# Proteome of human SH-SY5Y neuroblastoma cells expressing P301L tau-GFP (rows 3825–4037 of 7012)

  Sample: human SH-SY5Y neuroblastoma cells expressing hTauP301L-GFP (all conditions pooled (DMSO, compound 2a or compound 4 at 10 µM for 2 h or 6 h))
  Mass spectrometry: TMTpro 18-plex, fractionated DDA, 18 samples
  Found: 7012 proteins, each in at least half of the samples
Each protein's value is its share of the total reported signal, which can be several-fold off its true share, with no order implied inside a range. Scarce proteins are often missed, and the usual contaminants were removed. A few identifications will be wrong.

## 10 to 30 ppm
Gene,Description
AAMDC,Mth938 domain-containing protein
ABCB6,ATP-binding cassette sub-family B member 6
ABI1,Abl interactor 1
ABR,Active breakpoint cluster region-related protein
ACBD5,Acyl-CoA-binding domain-containing protein 5
ACTL6B,Actin-like protein 6B
ANAPC2,Anaphase-promoting complex subunit 2
ANO6,Anoctamin-6
ARF6,ADP-ribosylation factor 6
ARMC1,Armadillo repeat-containing protein 1
ARMCX3,Armadillo repeat-containing X-linked protein 3
ASDURF,ASNSD1 upstream open reading frame protein
ATAT1,Alpha-tubulin N-acetyltransferase 1
AVL9,Late secretory pathway protein AVL9 homolog
BRAP,BRCA1-associated protein
BRCC3,Lys-63-specific deubiquitinase BRCC36
BRI3BP/ARHGEF17,BRI3-binding protein
BRWD3,Bromodomain and WD repeat-containing protein 3
CASP2,Caspase-2
CCDC180,Coiled-coil domain-containing protein 180
CCDC51,Mitochondrial potassium channel
CCNL1,Cyclin-L1
CD59,CD59 glycoprotein
CDC123,Translation initiation factor eIF2 assembly protein
CDC45,Cell division control protein 45 homolog
CDK19,Cyclin-dependent kinase 19
CDK5RAP2,CDK5 regulatory subunit-associated protein 2
CDK7,Cyclin-dependent kinase 7
CEP41,Centrosomal protein of 41 kDa
CIAO1,Probable cytosolic iron-sulfur protein assembly protein CIAO1
CISD1,CDGSH iron-sulfur domain-containing protein 1
CKS1B,Cyclin-dependent kinases regulatory subunit 1
CLASRP,CLK4-associating serine/arginine rich protein
CLPTM1L,Lipid scramblase CLPTM1L
CMC2,COX assembly mitochondrial protein 2 homolog
CNOT9,CCR4-NOT transcription complex subunit 9
COG8,Conserved oligomeric Golgi complex subunit 8
COMMD6,COMM domain-containing protein 6
CPLX2,Complexin-2
CTIF,CBP80/20-dependent translation initiation factor
CUSTOS,Protein CUSTOS
CXADR,Coxsackievirus and adenovirus receptor
CYBC1,Cytochrome b-245 chaperone 1
CYFIP2,Cytoplasmic FMR1-interacting protein 2
DDA1,DET1- and DDB1-associated protein 1
DDHD1,Phospholipase DDHD1
DHRS4,Dehydrogenase/reductase SDR family member 4
DPH1,2-(3-amino-3-carboxypropyl)histidine synthase subunit 1
DPH2,2-(3-amino-3-carboxypropyl)histidine synthase subunit 2
EDRF1,Erythroid differentiation-related factor 1
EFS,Embryonal Fyn-associated substrate
EIF1AD,Probable RNA-binding protein EIF1AD
EIF4A2,Eukaryotic initiation factor 4A-II
EMC10,ER membrane protein complex subunit 10
ERCC3,General transcription and DNA repair factor IIH helicase/translocase subunit XPB
EXD2,Exonuclease 3'-5' domain-containing protein 2
FAM3C,Protein FAM3C
FBXO11,F-box only protein 11
FCF1,rRNA-processing protein FCF1 homolog
FHL2,Four and a half LIM domains protein 2
FNTB,Protein farnesyltransferase subunit beta
FOCAD,Focadhesin
FTSJ1,tRNA (cytidine(32)/guanosine(34)-2'-O)-methyltransferase
GABPA,GA-binding protein alpha chain
GALE,UDP-glucose 4-epimerase
GCLM,Glutamate--cysteine ligase regulatory subunit
GEMIN8,Gem-associated protein 8
GGA2,ADP-ribosylation factor-binding protein GGA2
GHITM,Growth hormone-inducible transmembrane protein
GLB1,Beta-galactosidase
GLRX5,"Glutaredoxin-related protein 5, mitochondrial"
GNPNAT1,Glucosamine 6-phosphate N-acetyltransferase
GOLGA3,Golgin subfamily A member 3
HEATR6,HEAT repeat-containing protein 6
HEBP1,Heme-binding protein 1
HELZ,Probable helicase with zinc finger domain
HERC4,Probable E3 ubiquitin-protein ligase HERC4
HEXIM1,Protein HEXIM1
HID1,Protein HID1
HIGD1A,"HIG1 domain family member 1A, mitochondrial"
HIP1R,Huntingtin-interacting protein 1-related protein
HIRA,Protein HIRA
HMGN1,Non-histone chromosomal protein HMG-14
HSD17B7,3-keto-steroid reductase/17-beta-hydroxysteroid dehydrogenase 7
INTS10,Integrator complex subunit 10
IPO11,Importin-11
IRS2,Insulin receptor substrate 2
KDM2A,Lysine-specific demethylase 2A
KLHL13,Kelch-like protein 13
LEMD3,Inner nuclear membrane protein Man1
LMCD1,LIM and cysteine-rich domains protein 1
LMF2,Lipase maturation factor 2
LYRM7,Complex III assembly factor LYRM7
MAP2K4,Dual specificity mitogen-activated protein kinase kinase 4
MED11,Mediator of RNA polymerase II transcription subunit 11
MED18,Mediator of RNA polymerase II transcription subunit 18
MEMO1,Protein MEMO1
METTL5,rRNA N(6)-adenosine-methyltransferase METTL5
Mgu,Uroporphyrinogen-III synthase
MIEN1,Migration and invasion enhancer 1
MIER1,Mesoderm induction early response protein 1
MON1A,Vacuolar fusion protein MON1 homolog A
MORC3,MORC family CW-type zinc finger protein 3
MPDZ,Multiple PDZ domain protein
MPG,DNA-3-methyladenine glycosylase
MRPS10,Small ribosomal subunit protein uS10m
MRPS11,Small ribosomal subunit protein uS11m
MRPS35,Small ribosomal subunit protein mS35
MTMR2,"Phosphatidylinositol-3,5-bisphosphate 3-phosphatase MTMR2"
MTMR9,Myotubularin-related protein 9
MTX3,Metaxin-3
MYO19,Unconventional myosin-XIX
NARF,Nuclear prelamin A recognition factor
NCK2,Cytoplasmic protein NCK2
NECTIN1,Nectin-1
NEIL3,Endonuclease 8-like 3
NUBP2,Cytosolic Fe-S cluster assembly factor NUBP2
NUP43,Nucleoporin Nup43
NVL,Nuclear valosin-containing protein-like
NXN,Nucleoredoxin
NXT1,NTF2-related export protein 1
ODAD4,Outer dynein arm-docking complex subunit 4
OSBPL1A,Oxysterol-binding protein-related protein 1
OSBPL2,Oxysterol-binding protein-related protein 2
OVCA2,Esterase OVCA2
PCCB,"Propionyl-CoA carboxylase beta chain, mitochondrial"
PCYOX1L,Prenylcysteine oxidase 1-like
PDCD2,Programmed cell death protein 2
PDE4B,"3',5'-cyclic-AMP phosphodiesterase 4B"
PDPR,"Pyruvate dehydrogenase phosphatase regulatory subunit, mitochondrial"
PEG10,Retrotransposon-derived protein PEG10
PEX14,Peroxisomal membrane protein PEX14
PHF8,Histone lysine demethylase PHF8
PINX1,PIN2/TERF1-interacting telomerase inhibitor 1
PLBD2,Putative phospholipase B-like 2
PLCXD3,PI-PLC X domain-containing protein 3
PNKD,Probable thioesterase PNKD
POLR1C,DNA-directed RNA polymerases I and III subunit RPAC1
PPP1CC,Serine/threonine-protein phosphatase PP1-gamma catalytic subunit
PPP1R11,E3 ubiquitin-protein ligase PPP1R11
PRDX4,Peroxiredoxin-4
QTRT2,Queuine tRNA-ribosyltransferase accessory subunit 2
RAB2B,Ras-related protein Rab-2B
RAB3A,Ras-related protein Rab-3A
RAB5B,Ras-related protein Rab-5B
RABGAP1L,Rab GTPase-activating protein 1-like
RBM4,RNA-binding protein 4
RBMS1,"RNA-binding motif, single-stranded-interacting protein 1"
RBSN,Rabenosyn-5
REPIN1,DNA-binding protein REPIN1
RETREG3,Reticulophagy regulator 3
RHOC,Rho-related GTP-binding protein RhoC
RINT1,RAD50-interacting protein 1
RMI2,RecQ-mediated genome instability protein 2
RNF181,E3 ubiquitin-protein ligase RNF181
RPF1,Ribosome production factor 1
RPP40,Ribonuclease P protein subunit p40
RRP7A,Ribosomal RNA-processing protein 7 homolog A
RSL24D1,Probable ribosome biogenesis protein RLP24
RTCA,RNA 3'-terminal phosphate cyclase
SCAMP4,Secretory carrier-associated membrane protein 4
SCML2,Sex comb on midleg-like protein 2
SEL1L,Protein sel-1 homolog 1
SEPTIN10,Septin-10
SEPTIN8,Septin-8
SETD7,Histone-lysine N-methyltransferase SETD7
SEZ6L,Seizure 6-like protein
SF3B4,Splicing factor 3B subunit 4
SIK2,Serine/threonine-protein kinase SIK2
SLAIN1,SLAIN motif-containing protein 1
SLC4A7,Sodium bicarbonate cotransporter 3
SLMAP,Sarcolemmal membrane-associated protein
SNAPIN,SNARE-associated protein Snapin
SNX7,Sorting nexin-7
SOAT1,Sterol O-acyltransferase 1
SOS1,Son of sevenless homolog 1
SP1,Transcription factor Sp1
SPATS2L,SPATS2-like protein
SS18,Protein SSXT
STAT5B/STAT5A,Signal transducer and activator of transcription 5B
STK39,STE20/SPS1-related proline-alanine-rich protein kinase
STX5,Syntaxin-5
SUPV3L1,"ATP-dependent RNA helicase SUPV3L1, mitochondrial"
SYT11,Synaptotagmin-11
TACC1,Transforming acidic coiled-coil-containing protein 1
TBK1,Serine/threonine-protein kinase TBK1
TDRKH,Tudor and KH domain-containing protein
TLE1,Transducin-like enhancer protein 1
TMED4,Transmembrane emp24 domain-containing protein 4
TOM1L1,TOM1-like protein 1
TRAPPC8,Trafficking protein particle complex subunit 8
TRIAP1,TP53-regulated inhibitor of apoptosis 1
TRMT61A,tRNA (adenine(58)-N(1))-methyltransferase catalytic subunit TRMT61A
TTI2,TELO2-interacting protein 2
TUBGCP4,Gamma-tubulin complex component 4
TUT4,Terminal uridylyltransferase 4
UBE2G1,Ubiquitin-conjugating enzyme E2 G1
UBXN4,UBX domain-containing protein 4
UHRF2,E3 ubiquitin-protein ligase UHRF2
USP4,Ubiquitin carboxyl-terminal hydrolase 4
WDR41,WD repeat-containing protein 41
WDR89,WD repeat-containing protein 89
WFS1,Wolframin
YTHDC2,3'-5' RNA helicase YTHDC2
ZC3HC1,Zinc finger C3HC-type protein 1
ZCRB1,Zinc finger CCHC-type and RNA-binding motif-containing protein 1
ZDBF2,DBF4-type zinc finger-containing protein 2
ZNF146,Zinc finger protein OZF
ZNF24,Zinc finger protein 24
ZNF451,E3 SUMO-protein ligase ZNF451
ZNF644,Zinc finger protein 644
ZNF800,Zinc finger protein 800
ZSWIM8,Zinc finger SWIM domain-containing protein 8